PDGFA – Platelet-derived growth factor subunit A in Homo sapiens

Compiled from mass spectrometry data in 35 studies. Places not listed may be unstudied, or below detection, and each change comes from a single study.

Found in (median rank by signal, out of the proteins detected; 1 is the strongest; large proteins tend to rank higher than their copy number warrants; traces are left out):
• lens capsule; #370 of 680 (2 studies, 280 to 460)
• cerebrospinal fluid; #530 of 1200 (5 studies, 74 to 960)
• semen; #420 of 720 (1 study)
• blood serum; #760 of 1300 (1 study)
• platelets; #1300 of 2800 (4 studies, 1100 to 2100)
• thoracic aorta; #2100 of 6800 (1 study)
• carotid atherosclerotic plaque; #2100 of 4400 (1 study)
• blood platelets; #2200 of 3700 (2 studies, 2200 to 2300)
• blood outgrowth endothelial cells; #3900 of 8300 (1 study)
• liver spheroids; #4000 of 5900 (1 study)
• liver endothelial cells; #4800 of 8400 (1 study)
• microglia; #4700 of 7200 (1 study)
• aortic endothelial cells; #5800 of 8600 (1 study)
• iPSC-derived cardiomyocytes; #7000 of 11000 (1 study)

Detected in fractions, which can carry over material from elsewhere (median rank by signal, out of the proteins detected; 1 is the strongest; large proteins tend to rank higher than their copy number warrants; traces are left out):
• SW480 cells, culture medium; #180 of 3700 (2 studies, 160 to 190)
• AGS cells, extracellular vesicles; #190 of 1400 (1 study)
• AGS cells, extracellular vesicles (Homo sapiens with Helicobacter pylori); #220 of 1600 (1 study)
• colorectal cancer organoids, culture medium; #540 of 3700 (1 study)
• induced pluripotent stem cells, culture medium; #350 of 1600 (1 study)
• MIA PaCa-2 cells, culture medium; #630 of 2600 (1 study)

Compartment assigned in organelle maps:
• nucleus (UniProt gives secreted); NCI-H1568 cells

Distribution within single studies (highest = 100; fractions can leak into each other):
• NCI-H1975 cells culture medium 100, NCI-H23 cells culture medium 25, NCI-H1437 cells culture medium 18

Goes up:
• pro-fibrotic conditions (no bFGF, higher seeding density) vs control (bFGF) — decellularized extracellular matrix deposited by iPSC-derived cardiac fibroblasts — 5.7-fold (n=3)
• TGF-β1 vs untreated — conditioned medium of human LX-2 hepatic stellate cell line — 1.8-fold (n=4)
• differentiation for 10 days vs undifferentiated, wild type — human SH-SY5Y neuroblastoma cells — quantified only in WT differentiated 10 (n=3)
• 2% DMSO vs N2B27 medium without DMSO — human naive pluripotent stem cells differentiated in 2D culture toward trophectoderm — 1.5-fold

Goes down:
• STM METTL3 inhibitor vs DMSO — secreted proteins in conditioned medium of cultured human cells — 1.7-fold (n=4)
• palbociclib (7 days) vs DMSO — serum-free culture medium of human MDA-MB-231 breast cancer cells — 1.7-fold (n=3)
• MMP15 siRNA vs control siRNA — conditioned medium of human MIA PaCa-2 cells — 1.8-fold (n=3)